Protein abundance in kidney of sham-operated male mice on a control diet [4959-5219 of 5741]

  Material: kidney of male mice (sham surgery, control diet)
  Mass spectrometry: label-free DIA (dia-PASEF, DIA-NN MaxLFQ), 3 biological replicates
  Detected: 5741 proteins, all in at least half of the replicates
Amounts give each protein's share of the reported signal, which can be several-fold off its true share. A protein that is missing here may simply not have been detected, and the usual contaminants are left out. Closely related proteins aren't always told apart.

  Fam107b	13 ppm
  Etfrf1	13 ppm
  Borcs5	13 ppm
  Prkag2	13 ppm
  Wdr45b	13 ppm
  Ranbp10	13 ppm
  Sdad1	13 ppm
  Pip4p2	13 ppm
  Hexa	13 ppm
  F12	13 ppm
  Gna12	13 ppm
  Ncbp3	13 ppm
  Nrbp2	13 ppm
  Selenop	13 ppm
  Ppfibp2	13 ppm
  Nat10	13 ppm
  Rap1gap2	13 ppm
  Tle5	13 ppm
  Epm2aip1	13 ppm
  Ifit1	13 ppm
  Ik	13 ppm
  Ptprj	13 ppm
  Nmi	13 ppm
  Rab3a	13 ppm
  Proc	13 ppm
  Trip4	13 ppm
  Noa1	13 ppm
  Wiz	13 ppm
  Itfg1	13 ppm
  Sting1	13 ppm
  Arhgap29	13 ppm
  Caskin2	13 ppm
  Bltp2	13 ppm
  Arhgef17	13 ppm
  Nfx1	13 ppm
  Rhpn1	13 ppm
  Iigp1	13 ppm
  Prkcq	13 ppm
  Slco2a1	13 ppm
  Poglut2	13 ppm
  Ift140	13 ppm
  Spag7	13 ppm
  Rrp1	13 ppm
  Hmgcr	13 ppm
  Dnajc22	13 ppm
  Dhx32	13 ppm
  Traf4	13 ppm
  Znf622	13 ppm
  Map4k3	13 ppm
  Tubgcp2	13 ppm
  Cdv3	13 ppm
  Ap5z1	13 ppm
  Fntb	13 ppm
  Ap1g2	13 ppm
  Rrm2b	13 ppm
  Ddx56	13 ppm
  Parvb	13 ppm
  Bnip1	13 ppm
  Gp1ba	13 ppm
  Hgfac	13 ppm
  Igfals	13 ppm
  Cdc23	13 ppm
  Tmem245	13 ppm
  Tmcc3	13 ppm
  Cpsf4	13 ppm
  Slc28a1	13 ppm
  Borcs6	13 ppm
  Nudt13	12 ppm
  Bysl	12 ppm
  Pla2r1	12 ppm
  Ssh3	12 ppm
  Zfyve26	12 ppm
  Evpl	12 ppm
  Rnf214	12 ppm
  Jtb	12 ppm, seen in 2 of 3
  Ythdc1	12 ppm
  Irak4	12 ppm
  Nrbf2	12 ppm
  Dgkq	12 ppm
  Parp14	12 ppm
  Tmem161b	12 ppm
  Cd81	12 ppm
  Nf1	12 ppm
  Ppp2r5b	12 ppm
  Bbs2	12 ppm
  Cc2d1a	12 ppm
  Champ1	12 ppm
  Herc2	12 ppm
  Exoc3l4	12 ppm
  Morf4l1	12 ppm
  Pxk	12 ppm
  Rwdd1	12 ppm
  Tspan9	12 ppm
  Wdr74	12 ppm
  Pofut1	12 ppm
  Znf830	12 ppm
  Thsd7a	12 ppm
  Ipo8	12 ppm
  Naa16	12 ppm
  Scfd2	12 ppm
  Pdk4	12 ppm
  Selenoh	12 ppm
  Dsg2	12 ppm
  Spata13	12 ppm
  Bag3	12 ppm
  Smg6	12 ppm
  Trps1	12 ppm
  Arrdc1	12 ppm
  Gpat3	12 ppm
  Alas1	12 ppm
  Phlda2	12 ppm
  Aven	12 ppm, seen in 2 of 3
  Rictor	12 ppm
  Fbxl17	12 ppm
  Snx30	12 ppm
  Shoc2	12 ppm
  Crppa	12 ppm
  Cnot10	12 ppm
  Dffa	12 ppm
  Gng2	12 ppm
  Hsd17b7	12 ppm
  Cdkn1b	12 ppm
  Cckar	12 ppm
  Cdc42bpg	12 ppm
  Bcr	12 ppm
  Alg11	12 ppm
  Ddx20	12 ppm
  Aldh1b1	12 ppm
  Sh3d19	12 ppm
  Prkdc	12 ppm
  Actr8	12 ppm
  Gnb5	12 ppm
  Slc6a9	12 ppm
  Slain2	12 ppm
  Dcun1d3	12 ppm
  Wdtc1	12 ppm
  Tyk2	12 ppm
  Pde6d	12 ppm
  Ints7	12 ppm
  S100a16	12 ppm
  Prorp	12 ppm
  Ccm2	12 ppm
  Gdap2	12 ppm
  Znf24	12 ppm
  Minpp1	12 ppm
  Thbs4	12 ppm
  Galnt7	12 ppm
  Iap	12 ppm
  Selenom	12 ppm
  Grwd1	12 ppm
  Zfp91	12 ppm
  Slc22a4	12 ppm
  Efemp2	12 ppm
  Npr1	12 ppm
  Chm	12 ppm
  C2	12 ppm
  Grb10	12 ppm
  Pak1ip1	12 ppm
  Baiap2l1	12 ppm
  Mbd3	12 ppm
  Cdc73	12 ppm
  Pigo	12 ppm
  Gkap1	12 ppm
  Ncor2	12 ppm
  Rbm28	12 ppm
  Plcl1	12 ppm
  Pros1	12 ppm
  Ccdc186	11 ppm
  Fam13a	11 ppm
  Gbp3	11 ppm
  Mkrn1	11 ppm
  Gcc1	11 ppm
  Plod2	11 ppm
  Sult1a1	11 ppm
  Ppp2r5c	11 ppm
  Coch	11 ppm
  Cdc26	11 ppm
  Smim24	11 ppm
  Myo10	11 ppm
  Tra2b	11 ppm
  Fcn1	11 ppm
  Ifih1	11 ppm
  Gk5	11 ppm
  Mtfmt	11 ppm
  Tmed8	11 ppm
  Gdpgp1	11 ppm
  Ube2o	11 ppm
  Tradd	11 ppm
  Bmpr2	11 ppm
  Ncor1	11 ppm
  Pou3f3	11 ppm
  Tmem82	11 ppm
  Acacb	11 ppm
  Alg1	11 ppm
  Dennd5b	11 ppm
  Anapc7	11 ppm
  Crlf3	11 ppm
  Wipf2	11 ppm
  Notch2	11 ppm
  Ccnt1	11 ppm
  Polr3f	11 ppm
  Prpf39	11 ppm
  Usp12	11 ppm
  Limd2	11 ppm
  Zng1	11 ppm
  Trub1	11 ppm
  Rbpj	11 ppm
  Atf2	11 ppm
  Tgfbr2	11 ppm
  Ift172	11 ppm
  Nol6	11 ppm
  Fam3a	11 ppm
  Noc4l	11 ppm
  Mfap3l	11 ppm
  Taf5	11 ppm
  Wdr45	11 ppm
  Lrrc8c	11 ppm
  Spp2	11 ppm
  Scel	11 ppm
  Smcr8	11 ppm
  Polr1f	11 ppm
  Pld1	11 ppm
  Slc38a10	11 ppm
  Bola3	11 ppm
  Sfxn4	11 ppm
  Hdac3	11 ppm
  Pde2a	11 ppm
  Elmo1	11 ppm
  Mcf2l	11 ppm
  Crtc3	11 ppm
  Cps1	11 ppm
  Becn1	11 ppm
  Gtf2f1	11 ppm
  Usp46	11 ppm
  Nr2c2ap	11 ppm
  Sf3b6	11 ppm
  Wdr3	11 ppm
  Osbpl10	11 ppm
  Habp2	11 ppm
  Apod	11 ppm
  Snx14	11 ppm
  Scyl3	11 ppm
  Mbp	11 ppm
  Srd5a2	11 ppm, seen in 2 of 3
  Nxn	11 ppm
  Frzb	11 ppm
  Mad2l1	11 ppm
  Sipa1	11 ppm
  Wdr41	11 ppm
  Pax8	11 ppm
  Mlxipl	11 ppm
  Clk3	11 ppm
  Nol10	11 ppm
  Ccn2	11 ppm
  Pir	11 ppm
  Gatad2b	11 ppm
  Gmfg	11 ppm, seen in 2 of 3
  Sytl4	11 ppm
  Tsc22d4	11 ppm
  Msmo1	11 ppm
  Arhgap21	11 ppm